prmB – 50S ribosomal protein L3 glutamine methyltransferase in Pseudomonas putida

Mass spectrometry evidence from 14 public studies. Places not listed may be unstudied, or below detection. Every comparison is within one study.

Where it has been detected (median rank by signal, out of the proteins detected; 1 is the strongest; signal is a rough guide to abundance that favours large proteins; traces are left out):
cultured cells: #890 of 2000 (14 studies, middle half 830 to 1100)

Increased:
Pseudomonas putida KT2440 strain HGL0638 cultured in M9 glucose medium; isoprenol vs no isoprenol: 1.5× (n=3)
Pseudomonas putida KT2440 strain HGL0640 cultured in M9 glucose medium; isoprenol vs no isoprenol: 1.6× (n=3)
genome-reduced Pseudomonas putida KT2440 SEM1.4 cells grown on acetate minimal medium; acetate-evolved clone vs parental strain, both grown in 100 mM acetate: 1.5× (n=4)

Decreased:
Pseudomonas putida KT2440 CRISPRi strains engineered for isoprenol production; CRISPRi PP_0368+PP_0751+PP_4189 vs control strain: 1.6× (n=3)